# YtxH domain-containing protein (SAUSA300_1788), Staphylococcus aureus [A0A0H2XJW7]

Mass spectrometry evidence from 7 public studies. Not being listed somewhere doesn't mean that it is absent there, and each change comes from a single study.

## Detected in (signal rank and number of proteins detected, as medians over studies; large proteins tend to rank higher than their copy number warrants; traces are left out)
- cultured cells [#280 of 1400 (7 studies, 180 to 380)]

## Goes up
- 16 h vs 3 h of growth, in cells of Staphylococcus aureus USA300 LAC grown in TSB: 1.8x (n=4)
- 16 h vs 3 h of growth, in secreted proteins from Staphylococcus aureus USA300 LAC cultures grown in TSB: 2.5x (n=4)

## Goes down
- 6 µM L15 (5 h) vs DMSO, in Staphylococcus aureus USA300 Lac (JE2) cells: 3.7x (n=4)
- 6 h vs 3 h of growth, in secreted proteins from Staphylococcus aureus USA300 LAC cultures grown in TSB: 2.1x (n=4)